== EIF3A (Eukaryotic translation initiation factor 3 subunit A), Chlorocebus sabaeus ==

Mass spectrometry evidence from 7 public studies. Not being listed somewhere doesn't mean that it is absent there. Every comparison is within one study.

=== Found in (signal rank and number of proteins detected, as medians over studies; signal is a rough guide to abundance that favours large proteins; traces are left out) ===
• Vero E6 cells; no. 130 of 5100 (2 studies, 16 to 240)
• COS-7 cells; no. 210 of 7900 (1 study)
• Vero E6 cells (Chlorocebus sabaeus with Severe acute respiratory syndrome coronavirus 2); no. 140 of 2900 (6 studies, 29 to 250)